BP0722, Probable amidase in Bordetella pertussis [Q7VZZ4]

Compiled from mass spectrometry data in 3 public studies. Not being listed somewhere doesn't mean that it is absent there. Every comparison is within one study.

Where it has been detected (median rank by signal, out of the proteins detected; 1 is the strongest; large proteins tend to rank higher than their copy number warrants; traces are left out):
* cultured cells [rank 1000 of 1900 (2 studies, 820 to 1200)]

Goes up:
* Bordetella pertussis Tohama I cultured in Steiner-Scholte medium; hfq deletion vs wild type, both in iron-depleted medium: quantified only in hfq mutant iron-depleted (n=4)
* Bordetella pertussis Tohama I cells grown in Stainer-Scholte medium; 50 mM MgSO4 modulating conditions vs non-modulating conditions, in wild type: 2-fold (n=5)